# Rhodotorula toruloides RHTO_06085, Bulb-type lectin domain containing protein [M7X188]

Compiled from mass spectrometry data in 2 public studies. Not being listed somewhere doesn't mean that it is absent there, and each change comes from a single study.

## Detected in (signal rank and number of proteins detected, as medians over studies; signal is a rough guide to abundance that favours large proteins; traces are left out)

cultured cells	#1500 of 2800 (1 study)

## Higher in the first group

120 h stationary phase vs 48 h exponential phase — Rhodotorula toruloides cells grown on xylose in batch bioreactors — 2.8× (n=3)
168 h late stationary phase vs 48 h exponential phase — Rhodotorula toruloides cells grown on xylose in batch bioreactors — 3.7× (n=3)